NAALADL2 (Inactive N-acetylated-alpha-linked acidic dipeptidase-like protein 2), Homo sapiens

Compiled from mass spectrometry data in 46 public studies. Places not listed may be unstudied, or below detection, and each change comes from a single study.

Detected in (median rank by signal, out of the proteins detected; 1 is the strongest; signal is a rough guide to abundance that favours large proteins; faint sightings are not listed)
  iPSC-derived cardioids — #1700 of 4600 (1 study)
  prostate cancer organoids — #2500 of 7100 (1 study)
  temporal artery — #2100 of 4200 (1 study)
  VCaP cells — #2900 of 7100 (1 study)
  prostate tumor orthograft (Homo sapiens with Mus musculus) — #1900 of 3100 (1 study)
  MRC-5 cells — #2700 of 5900 (1 study)
  MRC-5 cells (Homo sapiens with Simian adenovirus Y25 with Severe acute respiratory syndrome coronavirus 2) — #2700 of 5900 (1 study)
  valve interstitial cells — #3200 of 7600 (1 study)
  LNCaP cells — #3000 of 6300 (3 studies, 2400 to 5000)
  occipital artery — #2500 of 4200 (1 study)
  bile duct — #2700 of 4600 (1 study)
  EBC-1 cells — #2900 of 5000 (2 studies, 1800 to 4000)
  LNCaP AI cells — #3700 of 6700 (1 study)
  Calu-3 cells (Homo sapiens with Severe acute respiratory syndrome coronavirus 2) — #3900 of 7400 (3 studies, 2900 to 4600)
  sperm — #3300 of 5000 (1 study)
  Calu-3 cells — #4000 of 7400 (2 studies, 3600 to 4500)
  liver — #3900 of 6300 (2 studies, 2600 to 5300)
  aortic smooth muscle cells — #3600 of 5300 (1 study)
  breast — #4500 of 7300 (1 study)
  BT-20 cells — #5000 of 8100 (1 study)
  thoracic aorta — #4700 of 6800 (1 study)
  MCF-7 cells — #5000 of 7400 (1 study)
  H441 cells — #5300 of 7700 (2 studies, 5200 to 5400)
  ARPE-19 cells — #5600 of 8300 (1 study)
  colorectal tumor — #6300 of 10000 (1 study)
  MDA-MB-468 cells — #6700 of 11000 (1 study)

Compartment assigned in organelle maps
  cytoplasm (UniProt gives membrane) — MRC-5 cells
  endoplasmic reticulum — MRC-5 cells
  golgi apparatus — SGBS adipocytes

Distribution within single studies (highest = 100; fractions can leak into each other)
  HCC70 cells 100, MCF7 cells 43, LCC2 cells 43, HCC1187 cells 29, down to BT-549 cells 21
  SUM185PE cells 100, MDA-MB-453 cells 74, MDA-MB-468 cells 38, HCC1937 cells 27, down to BT-549 cells 20

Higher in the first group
  human 22Rv1 prostate cancer cells vs human RWPE-1 benign prostate epithelial cells | 22Rv1 prostate cancer cells vs benign RWPE-1 cells, both in MEM | quantified only in 22Rv1 (n=3)
  human ASC/TERT1 adipose-derived mesenchymal stem cells carrying an empty vector | osteogenic induction for 14 days vs growth medium (day 0), mock control cells | 3.7× (n=3)
  human ASC/TERT1 adipose-derived mesenchymal stem cells carrying a control shRNA vector | osteogenic induction for 14 days vs growth medium (day 0), control shRNA cells | 2.4× (n=3)
  human HFFF-TERT fibroblasts, cell-surface glycoprotein enrichment | vaccinia virus infection (18 h) vs mock | 2.4× (n=2)
  NP-40-soluble fraction of human IMR90 lung fibroblasts | replicative senescent vs proliferative | 1.7× (n=4)
  NP-40-soluble fraction of human IMR90 lung fibroblasts | replicative senescent vs proliferative, both ATP-supplemented | 1.9× (n=4)
  proliferative early-passage human IMR90 lung fibroblasts | Inflachromene (5 days) vs untreated | quantified only in Inflachromene (n=3)
  proliferative early-passage human IMR90 lung fibroblasts | serum starvation (0.01% FBS, 1 day) vs complete medium | 1.9× (n=3)
  human IMR90 lung fibroblasts | replicative senescence vs proliferative cells | 1.8× (n=4)
  human IMR90 lung fibroblasts | replicative senescence vs proliferative | 1.6× (n=4)
  human LNCaP prostate cancer cells vs human RWPE-1 benign prostate epithelial cells | LNCaP prostate cancer cells vs benign RWPE-1 cells, both in MEM | quantified only in LNCaP (n=3)
  human LNCaP cells | compound T (48 h) vs DMSO | 1.6× (n=3)
  pancreatic cells differentiated in vitro from human embryonic stem cell line HUES8 | day 59 duct-like organoids vs day 13 pancreatic progenitors | 1.6× (n=3)
  human PC3 prostate cancer cells vs human RWPE-1 benign prostate epithelial cells | PC3 prostate cancer cells vs benign RWPE-1 cells, both in MEM | quantified only in PC3 (n=3)
  orthotopic tumours from human LNCaP prostate cancer cells grown in the prostate of male nude mice | castration-resistant LNCaP-AI vs hormone-naive LNCaP tumours | 4.9× (n=3)
  in vitro differentiated human SGBS adipocytes | 10 µM TBBPA vs DMSO (8 days) | 1.8× (n=4)
  human WI-38 fibroblast cells | aging vs control | 3.4×

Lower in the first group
  human Calu-3 lung adenocarcinoma cells | alpha variant SARS-CoV-2 (7 days) vs not infected | 1.6× (n=3)
  human IMR90 lung fibroblasts | replicative senescent vs proliferative cells | 2.6× (n=4)
  human induced pluripotent stem cells 201B7 vs human dermal fibroblasts HDF1388 in culture | iPSC 201B7 vs parental dermal fibroblasts | quantified only in Fibroblasts (n=3)
  human induced pluripotent stem cells differentiated into keratinocytes in culture | passage 0 vs day 17 of differentiation | 3.5× (n=5)
  fresh-frozen tumour tissue from patients with liver or bile duct cancers | hepatocellular carcinoma vs intrahepatic cholangiocarcinoma on normal liver | 3.8× (n=6)
  early-stage non-small cell lung cancer tumours | squamous cell carcinoma vs adenocarcinoma | 1.5× (n=32)
  early-stage non-small cell lung cancer tumours | large cell carcinoma vs adenocarcinoma | 1.3× (n=22)
  early-stage non-small cell lung cancer tumours | large cell neuroendocrine carcinoma vs adenocarcinoma | 1.7× (n=10)
  human MCF7 breast cancer cells | long-term estrogen-deprived (LTED) vs parental, both serum-starved and unstimulated | quantified only in parental 0 min (n=3)
  human NCI-H1944 lung adenocarcinoma cells | IFN-γ (24 h) vs no IFN-γ, both with negative control siRNA | 1.3× (n=3)